Title: NVIE_002920 (Uncharacterized protein), Nitrososphaera viennensis

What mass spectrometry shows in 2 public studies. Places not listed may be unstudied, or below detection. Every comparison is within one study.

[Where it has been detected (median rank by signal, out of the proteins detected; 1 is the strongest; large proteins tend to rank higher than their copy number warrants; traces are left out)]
cultured cells: no. 800 of 1200 (1 study)

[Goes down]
Nitrososphaera viennensis strain EN76 cultures; 0.1 mM vs 2 mM inorganic carbon, with catalase: 1.6x (n=9)
Nitrososphaera viennensis strain EN76 cultures; 0 mM vs 0.25 mM inorganic carbon, with pyruvate: 2x (n=5)